## estA Esterase EstA in Pseudomonas aeruginosa

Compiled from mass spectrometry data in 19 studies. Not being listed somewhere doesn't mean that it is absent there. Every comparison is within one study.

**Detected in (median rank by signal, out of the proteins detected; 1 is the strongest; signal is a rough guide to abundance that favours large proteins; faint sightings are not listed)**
- pellicle biofilm [#220 of 1800 (1 study)]
- cultured cells [#770 of 2800 (15 studies, middle half 490 to 1100)]
- cultured cells (Pseudomonas aeruginosa with Pseudomonas phage phiKZ) [#1100 of 3300 (1 study)]
- intracellular in epithelial cells (Pseudomonas aeruginosa with Homo sapiens) [#1600 of 4200 (1 study)]
- cultured cells (Pseudomonas aeruginosa with Pseudomonas phage WCHPA-P1) [#1500 of 3400 (1 study)]

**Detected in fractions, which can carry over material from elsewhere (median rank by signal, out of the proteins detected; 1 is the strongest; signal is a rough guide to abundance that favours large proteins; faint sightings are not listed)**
- cultured cells, membranes [#29 of 430 (1 study)]
- cultured cells, extracellular vesicles [#320 of 1500 (2 studies, 98 to 530)]

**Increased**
- hydrogen peroxide (2 h) vs untreated 2 h control, in Pseudomonas aeruginosa clinical isolate LESB58 grown in cation-adjusted Mueller-Hinton broth: 1.9-fold (n=4)
- carbenicillin (4 h) vs untreated 4 h control, in Pseudomonas aeruginosa clinical isolate LESB58 grown in cation-adjusted Mueller-Hinton broth: 2.2-fold (n=4)
- carbenicillin (4 h) vs untreated 4 h control, in Pseudomonas aeruginosa clinical isolate LESlike1 grown in cation-adjusted Mueller-Hinton broth: 1.5-fold (n=4)

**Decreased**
- oxaborole-resistant mutant 5 vs wild type, in Pseudomonas aeruginosa cultured in LB medium to early stationary phase: 2.1-fold (n=4)
- oxaborole-resistant mutant 7 vs wild type, in Pseudomonas aeruginosa cultured in LB medium to early stationary phase: 2.1-fold (n=4)
- oxaborole-resistant mutant 10 vs wild type, in Pseudomonas aeruginosa cultured in LB medium to early stationary phase: 1.9-fold (n=4)
- oxaborole-resistant mutant 11 vs wild type, in Pseudomonas aeruginosa cultured in LB medium to early stationary phase: 2.5-fold (n=4)
- nutrient-replete growth vs 48 h nitrogen starvation, in Pseudomonas aeruginosa UCBPP-PA14 cells in MOPS minimal medium: 1.7-fold (n=4)

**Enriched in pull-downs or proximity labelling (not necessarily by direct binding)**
- heme probe IW02 vs DMSO, in probe-labelled, biotin-enriched proteins from Pseudomonas aeruginosa PAO1 cells: 5.1-fold (n=4)
- 20 µM D3 probe enrichment vs DMSO, in streptavidin enrichments of D3 probe-labelled proteins from Pseudomonas aeruginosa PAO1 cells: 4.2-fold (n=4)
- 50 µM D3 probe enrichment vs DMSO, in streptavidin enrichments of D3 probe-labelled proteins from Pseudomonas aeruginosa PAO1 cells: 8.2-fold (n=4)
- 100 µM D3 probe enrichment vs DMSO, in streptavidin enrichments of D3 probe-labelled proteins from Pseudomonas aeruginosa PAO1 cells: 15-fold (n=4)
- 10 µM D3 probe enrichment vs DMSO, in streptavidin enrichments of D3 probe-labelled proteins from Pseudomonas aeruginosa PAO1 cells: 8.4-fold (n=4)